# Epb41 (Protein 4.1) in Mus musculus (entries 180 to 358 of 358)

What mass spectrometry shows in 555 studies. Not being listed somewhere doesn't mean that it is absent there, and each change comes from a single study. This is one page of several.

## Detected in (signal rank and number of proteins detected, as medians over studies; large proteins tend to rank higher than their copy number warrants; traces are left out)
  microglia | no. 2900 of 6100 (8 studies, middle half 2500 to 3200)
  glomeruli | no. 3700 of 9700 (1 study)
  gastruloids | no. 2600 of 5000 (1 study)
  spermatogonia | no. 2900 of 5900 (2 studies, 2500 to 3200)
  muscle-tendon junction | no. 2200 of 3400 (1 study)
  dentate gyrus | no. 2600 of 4700 (1 study)
  lung fibroblasts | no. 3200 of 7100 (1 study)
  kidney medullary cells | no. 2500 of 4200 (1 study)
  ovary | no. 3200 of 6900 (2 studies, 3000 to 3300)
  gonadal white adipocytes | no. 3300 of 7600 (1 study)
  embryonic stem cells | no. 2900 of 5700 (16 studies, middle half 2600 to 3100)
  ileum | no. 3000 of 6100 (1 study)
  nucleus accumbens | no. 2900 of 5400 (1 study)
  cultured microglia | no. 3300 of 7000 (1 study)
  osteoclasts | no. 2300 of 3400 (1 study)
  cardiac outflow tract | no. 3200 of 6200 (1 study)
  MEF cells | no. 2900 of 5100 (1 study)
  embryonic fibroblasts | no. 3300 of 6800 (9 studies, middle half 2500 to 3900)
  cerebral cortex | no. 3300 of 6600 (9 studies, middle half 2700 to 3800)
  jejunum | no. 3600 of 7600 (2 studies, 3400 to 3700)
  cecum | no. 2700 of 4200 (1 study)
  γδT17 cells | no. 3200 of 6100 (1 study)
  mIMCD-3 cells | no. 2900 of 5100 (2 studies, 2800 to 3100)
  hippocampus | no. 3300 of 6300 (14 studies, middle half 2700 to 3800)
  intestine | no. 3800 of 7800 (2 studies, 3400 to 4100)
  cortical GFP-negative cells | no. 2900 of 4700 (1 study)
  iKras PDAC cells | no. 3100 of 5100 (1 study)
  lung adenocarcinoma cells | no. 3200 of 5500 (1 study)
  prefrontal cortex | no. 3300 of 5600 (4 studies, 3000 to 3600)
  small intestine epithelium | no. 3100 of 4900 (1 study)
  liver-recruited macrophages | no. 3000 of 4600 (1 study)
  pluripotent stem cells | no. 3700 of 7000 (1 study)
  late 1-cell embryo | no. 3200 of 5200 (2 studies, 3000 to 3500)
  pancreatic cancer cells | no. 3800 of 7100 (1 study)
  spermatocytes | no. 3800 of 7000 (1 study)
  CGR8 cells | no. 3600 of 6000 (1 study)
  primary neurons | no. 4500 of 9200 (1 study)
  colon (Mus musculus with Citrobacter rodentium) | no. 3200 of 4700 (1 study)
  LLC cells | no. 3500 of 5500 (1 study)
  mini-oocytes | no. 3700 of 6000 (1 study)
  NSC-34 cells | no. 3800 of 6300 (1 study)
  N9 microglia | no. 3800 of 6300 (1 study)
  primary myoblasts | no. 3800 of 6000 (1 study)
  testis | no. 4800 of 9600 (2 studies, 4700 to 4900)
  hypothalamus | no. 3900 of 6300 (3 studies, 3000 to 4200)
  kidney glomerulus | no. 4700 of 8800 (1 study)
  astrocytes | no. 4200 of 6800 (2 studies, 4100 to 4300)
  fibroblasts | no. 4600 of 7900 (1 study)
  C2C12 cells | no. 4400 of 7200 (1 study)
  mammary xenograft tumor (Homo sapiens with Mus musculus) | no. 5700 of 8300 (1 study)

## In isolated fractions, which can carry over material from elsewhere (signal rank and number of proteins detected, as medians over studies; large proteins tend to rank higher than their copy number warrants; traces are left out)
  spleen, integral membranes | no. 50 of 2200 (1 study)
  lung, integral membranes | no. 69 of 2200 (1 study)
  retina outer nuclear layer, outer nuclear layer | no. 84 of 3200 (1 study)
  blood plasma, extracellular vesicles | no. 150 of 1100 (2 studies, 110 to 190)
  heart, integral membranes | no. 150 of 1100 (1 study)
  retina, membranes | no. 260 of 2600 (2 studies, 240 to 270)
  lens, membranes | no. 91 of 330 (1 study)
  T-cell blasts, exosomes | no. 300 of 3100 (1 study)
  brown adipose tissue, mitochondria | no. 380 of 2900 (2 studies, 350 to 400)
  heart, membranes | no. 500 of 4900 (1 study)
  frontal cortex, synaptosomes | no. 410 of 3000 (1 study)
  retina photoreceptor segments, photoreceptor segments | no. 410 of 3000 (1 study)
  blood serum, VLDL | no. 260 of 960 (1 study)
  lung, soluble fraction | no. 380 of 1900 (1 study)
  prostate dorsolateral lobe, extracellular matrix | no. 310 of 1200 (1 study)
  cytotoxic T cells, extracellular vesicles | no. 360 of 1500 (1 study)
  lung, insoluble fraction | no. 440 of 2000 (1 study)
  splenic dendritic cells, plasma membrane | no. 380 of 1400 (1 study)
  T-cell blasts, T-cell immunological synaptosomes | no. 610 of 3300 (1 study)
  bone marrow-derived macrophages, phagosomes | no. 560 of 2100 (1 study)
  RAW264.7 cells, phagosomes | no. 650 of 2800 (1 study)
  cerebellum, synaptic membranes | no. 680 of 3000 (1 study)
  heart left ventricle, soluble fraction | no. 780 of 3800 (1 study)
  spinal cord, insoluble fraction | no. 830 of 3800 (1 study)
  heart, decellularized extracellular matrix | no. 700 of 2600 (1 study)
  gastrocnemius muscle, soluble fraction | no. 920 of 4300 (1 study)
  lung, nuclear extract | no. 1200 of 7400 (1 study)
  brain, membranes | no. 940 of 4300 (2 studies, 790 to 1100)
  kidney, nuclear extract | no. 1200 of 7200 (1 study)
  cerebral cortex, synaptoneurosomes | no. 1500 of 8600 (1 study)
  liver, nuclear extract | no. 1400 of 6500 (1 study)
  striatum, synaptosomes | no. 1600 of 7800 (1 study)
  bone marrow, membranes | no. 1700 of 8500 (1 study)
  liver, cytoplasm | no. 1500 of 6600 (1 study)

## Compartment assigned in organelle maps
  plasma membrane (UniProt gives nucleus and cytoplasm) | cortical neurons, E14TG2a cells

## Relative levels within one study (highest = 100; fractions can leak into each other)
  kidney 100, liver 63, brain 33
  lung 100, thymus 62, kidney 50, spleen 25
  late 2-cell embryo 100, 4-cell embryo 74, blastocyst 61, late 1-cell embryo 61, down to morula 37
  cerebellum 100, cerebral cortex 22, hippocampus 20
  kidney 100, liver 62, brain 44
  kidney 100, spleen 72, lung 66, heart 48, down to large intestine 14
  cerebellum 100, tectum 22, striatum 19, frontal cortex 19, down to hippocampus 15
  fractions of 4T1 cells: small extracellular vesicles 100, motile vesicles 51, large extracellular vesicles 27, blebbisomes 26, down to 2800 g pellet 26

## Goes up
  TLR9 ligand added vs none, in wild-type B cells stimulated with anti-IgM and anti-CD40 [splenic CD23+ B cells from mice, purified and stimulated in vitro]: 1.4× (n=4)
  TLR9 ligand added vs none, in Rock1 knockout B cells stimulated with anti-IgM and anti-CD40 [splenic CD23+ B cells from mice, purified and stimulated in vitro]: 1.5× (n=4)
  midostaurin (100 nM, 24 h) vs untreated [subcellular fractions of mouse Ba/F3 cells expressing FLT3-ITD in the juxtamembrane domain]: 2× (n=3)
  blastocyst vs full-grown oocyte [blastocysts from C57BL/6J female x PWK/PhJ male mice, cultured in vitro from 8-cell embryos vs full-grown oocytes of C57BL/6J female mice]: quantified only in Blastocyst (n=2)
  PD184352 (2 uM) vs no inhibitor, both GP33-stimulated for 24 h [CD8 T cells sorted from lymph nodes of P14 TCR-transgenic mice after in vitro peptide stimulation]: 1.6× (n=3)
  day 3 vs day 0 of reprogramming, wild-type [mouse embryonic fibroblasts and early iPSC colonies during reprogramming with Yamanaka factors]: 2.1× (n=3)
  day 3 vs day 0 of reprogramming, CYLD-deficient [mouse embryonic fibroblasts and early iPSC colonies during reprogramming with Yamanaka factors]: 1.9× (n=3)
  120 h vs 0 h [mouse embryonic stem cell-derived gastruloids]: 1.8× (n=3)
  96 h vs 0 h [mouse embryonic stem cell-derived gastruloids]: 2.1× (n=3)
  4 weeks vs 1 week of age [kidney of C57BL/6J mice]: 2.7× (n=10)
  p62 T352A knock-in vs p62 wild type, both with hepatocyte Atg7 knockout [cytoplasmic fraction of livers from 3-month-old C57BL/6 mice]: 1.6×
  long-acting glucagon analogue vs vehicle, chow diet [liver of mice]: 1.6× (n=4)
  osmotic stress (sucrose 450 mosm/L, 24 h) vs control medium, both Bpgm knockdown [mouse embryonic fibroblast (MEF) cells]: 1.8× (n=5)
  8F mini-oocytes (day 21) vs in vivo fully grown oocytes [oocyte-like cells (mini-oocytes) induced in culture from mouse embryonic stem cells vs fully grown oocytes collected from ovaries of mice]: 2× (n=3)
  24 h activation with anti-CD3/CD28 vs resting, young mice [naive CD4+ T cells purified from spleens of mice]: 2.9× (n=3)

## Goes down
  8-cell embryo vs 4-cell embryo [mouse oocytes and preimplantation embryos]: 1.6× (n=3)
  anti-IgM (40 h) vs naive [B cells purified from lymph nodes of adult C57BL/6 mice]: 1.6× (n=3)
  anti-IgM + anti-CD40 + IL-4 (40 h) vs naive [B cells purified from lymph nodes of adult C57BL/6 mice]: 1.6× (n=3)
  anti-IgM + IL-4 (40 h) vs naive [B cells purified from lymph nodes of adult C57BL/6 mice]: 1.6× (n=3)
  12 days after Trypanosoma brucei brucei infection vs before infection, in haptoglobin-knockout mice [blood plasma of haptoglobin-knockout mice]: 3.9× (n=3)
  wild-type C. rodentium-attached cells (6 dpi) vs uninfected [EpCAM+ colonic epithelial cells sorted from distal colon of C57BL/6 mice]: 1.5× (n=3)
  CRM12 C. rodentium-attached cells (6 dpi) vs uninfected [EpCAM+ colonic epithelial cells sorted from distal colon of C57BL/6 mice]: 1.4× (n=3)
  C. rodentium-attached vs non-attached cells, wild-type infection at 6 dpi [EpCAM+ colonic epithelial cells sorted from distal colon of C57BL/6 mice]: 1.5× (n=3)
  C. rodentium-attached vs non-attached cells, CRM12 infection at 6 dpi [EpCAM+ colonic epithelial cells sorted from distal colon of C57BL/6 mice]: 1.4× (n=3)
  serum/LIF steady state vs 2iL ground state [mouse E14Tg2a embryonic stem cells]: 1.6× (n=3)
  4 weeks high-fat diet then 4 weeks chow vs 8 weeks regular chow [epididymal visceral white adipose tissue of mice]: 3.2× (n=5)
  Pam3CSK4 (100 ng/mL, 6 h) vs untreated [immortalized bone-marrow-derived macrophages from mice]: 1.6× (n=3)
  extracellular Kdo2-lipid A (1 ng/mL, 24 h) vs untreated [immortalized bone-marrow-derived macrophages from mice]: 1.7× (n=3)
  Pam3CSK4 priming then transfected Kdo2-lipid A vs untreated [immortalized bone-marrow-derived macrophages from mice]: 2.1× (n=3)
  unilateral ureteral obstruction vs sham operation [kidney of adult mice]: 11× (n=5)
  Slc33a1 knockout with empty vector vs Slc33a1 cDNA add-back [Slc33a1 knockout KPK mouse lung cancer cells]: 1.3× (n=3)
  hepatocyte Tsc1 knockout with RagA GTP vs wild type [livers of adult female mice after 24 h fasting]: 1.6× (n=4)
  hepatocyte-specific Atg7 knockout vs control [cytoplasmic fraction of livers from 3-month-old C57BL/6 mice]: 1.9×
  bleomycin-induced fibrosis at day 28 vs healthy day 0 [lung tissue of mice]: 1.9× (n=4)
  bleomycin vs saline, in Vcan heterozygous mice [lung tissue of mice]: 1.9× (n=3)
  cisplatin-treated repopulating lesions vs vehicle-treated central lesions [microdissected small cell lung cancer tumor areas from formalin-fixed lungs of RPF genetically engineered mice]: 5× (n=4)
  Neisseria OMVs (50 µg/mL, 24 h) vs PBS [mouse macrophages in culture]: 1.6× (n=3)
  poly(I:C) (10 µg/ml, 24 h) vs untrained [macrophages differentiated in culture from mouse Hoxb8 progenitors with M-CSF]: 1.5× (n=4)
  APP NL-G-F knock-in vs wild type, 12 months old [CD11b-positive microglia isolated from cerebrum of mice]: 1.5× (n=3)
  Mettl9 knockout vs wild type [neural stem cells differentiated in culture from mouse E14 embryonic stem cells]: 2.4× (n=3)
  IFN-γ activation vs resting [phagosomes isolated from RAW264.7 mouse macrophages]: 1.7× (n=3)
  rd10 retinal degeneration vs wild type [retinas of young adult C57BL/6J mice raised in the dark until P28 then in cyclic light]: 1.9× (n=6)
  early pachytene vs zygotene spermatocytes [sorted male germ cells from mouse testis]: 2.5× (n=3)

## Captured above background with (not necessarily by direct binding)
  CNTNAP2 BioID pull-down vs luciferase BioID control [BioID streptavidin pull-downs from cultured mouse cortical neurons]: 2× (n=3)
  FLAG-Egr1-uORF pull-down vs NIF control pull-down, with 1 h cLTP [anti-FLAG pull-downs from cultured mouse primary neurons]: 2.5× (n=3)
  neurofascin-155-TurboID proximity labelling vs no-TurboID control [streptavidin pull-downs from sternocleidomastoid muscle of biotin-injected mice]: quantified only in Nfasc-TurboID (n=2)

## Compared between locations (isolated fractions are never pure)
  MoVes vs small EVs [extracellular vesicles from mouse 4T1 breast cancer cells]: 1.7× lower (n=3)
  MoVes vs large EVs [extracellular vesicles from mouse 4T1 breast cancer cells]: 1.7× higher (n=3)
  isolated brain endothelial cells vs full brain tissue [Mus musculus]: 2.1× higher (n=4)
  cerebellum vs hippocampus, males [Mus musculus synaptic membranes]: 3.2× higher (n=4)
  cerebellum vs frontal cortex [Mus musculus]: 5× higher (n=8)
  BFP-positive vs reporter-negative cells [FACS-sorted cells from mouse embryonic stem cell-derived gastruloids]: 2.3× lower (n=3)
  kidney vs brain [Mus musculus]: 3× higher (n=2)
  kidney vs brain [Mus musculus]: 2.2× higher (n=2)
  kidney vs liver, ZT10 [Mus musculus nuclear extract]: 1.6× higher (n=3)
  abscess vs cortex, 4 days post infection [Mus musculus]: 2.6× lower (n=3)
  liver vs brain [Mus musculus]: 1.9× higher (n=2)
  liver vs brain [Mus musculus]: 1.4× higher (n=2)
  lung vs kidney [Mus musculus]: 1.7× higher (n=3)
  lung vs liver [Mus musculus membranes]: 16× higher (n=3)
  nucleus vs cytosol [mouse neural stem cells]: 1.6× higher (n=4)
  pDC vs cDC2 [Mus musculus]: 1.9× lower (n=4)
  outer nuclear layer vs photoreceptor segments, in control mice [Mus musculus]: 5.1× higher (n=6)
  right atrium vs right ventricle [heart tissue of mice]: 2× higher (n=3)
  TIS vs parental cell lysate [Mus musculus T-cell blasts]: 16× higher (n=3)
  exosomes vs parental cell lysate [Mus musculus T-cell blasts]: 31× higher (n=3)
  TIS vs parental cell lysate [Mus musculus T-cell blasts]: 43× higher (n=3)
  exosomes vs parental cell lysate [Mus musculus T-cell blasts]: 24× higher (n=3)
  thymus vs spleen [Mus musculus]: 2.1× higher (n=3)

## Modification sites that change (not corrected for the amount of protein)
  S154 phosphorylation (P48193): HBSS starvation (1 h) vs fed DMEM, in ULK1-re-expressing cells [ULK1/ULK2 double knockout mouse embryonic fibroblasts]: 1.8× lower (n=5)
  S543 phosphorylation (P48193): hepatocyte Lkb1 knockout vs wild type, fasted [liver of adult male fasted mice with inducible hepatocyte-specific Lkb1 deletion or Cre-negative Lkb1 flox littermate controls]: 12× lower (n=4)
  S556 phosphorylation (P48193): long-acting glucagon analogue vs vehicle, chow diet [liver of mice]: 2.5× lower (n=4)
  S58 phosphorylation (P48193): human ULK1 re-expression vs vector control, both starved in HBSS [ULK1/ULK2 double knockout mouse embryonic fibroblasts]: 6.2× higher (n=5)
  S668 phosphorylation (P48193): human ULK1 re-expression vs vector control, both starved in HBSS [ULK1/ULK2 double knockout mouse embryonic fibroblasts]: 4.3× higher (n=5)
  S668 phosphorylation (P48193): long-acting glucagon analogue vs vehicle, chow diet [liver of mice]: 3× higher (n=4)
  S678 phosphorylation (P48193): insulin (100 nM, 10 min) vs no insulin, in control cells [mouse 3T3-L1 adipocytes differentiated in culture]: quantified only in control insulin (n=6)
  S678 phosphorylation (P48193): insulin (100 nM, 10 min) vs no insulin, in dexamethasone-treated cells [mouse 3T3-L1 adipocytes differentiated in culture]: 3× higher (n=4)
  S678 phosphorylation (P48193): insulin (100 nM, 10 min) vs no insulin, in antimycin A-treated cells [mouse 3T3-L1 adipocytes differentiated in culture]: 7× higher (n=4)
  S678 phosphorylation (P48193): chronic insulin vs untreated, both insulin-stimulated [mouse 3T3-L1 adipocytes differentiated in culture]: 6.1× lower (n=4)
  S678 phosphorylation (P48193): dexamethasone vs untreated, both insulin-stimulated [mouse 3T3-L1 adipocytes differentiated in culture]: 1.7× higher (n=4)
  S703 phosphorylation (P48193): Fgfr2 lacking exon 18 fused to Bicc1 vs full-length Fgfr2 fused to Bicc1 [mouse NMuMG mammary epithelial cells stably expressing the indicated construct]: 1.5× lower (n=3)
  S86+S87 phosphorylation (P48193): TrkC D240A;D242A knock-in vs wild type [hippocampus of 4-week-old mice]: 1.6× higher (n=4)
  S87 phosphorylation (P48193): 4OHT induction of cRAF-ErT2 (2 h) vs non-induced, both with DMSO [Erk1-knockout, Erk2-null mouse embryonic stem cells expressing analogue-sensitive Erk2 Q103A and inducible cRAF-ErT2]: 1.5× higher (n=3)
  S94 phosphorylation (P48193): HBSS starvation (1 h) vs fed DMEM, in ULK1-re-expressing cells [ULK1/ULK2 double knockout mouse embryonic fibroblasts]: 2.3× lower (n=5)
  Y654 phosphorylation (P48193): Fgfr2 lacking exon 18 overexpression vs GFP [mouse NMuMG mammary epithelial cells stably expressing the indicated construct]: quantified only in Fgfr2-dE18 (n=4)
  Y654 phosphotyrosine (P48193): Fgfr2 lacking exon 18 vs full-length Fgfr2 [mouse NMuMG mammary epithelial cells stably expressing the indicated construct]: 1.6× higher (n=3)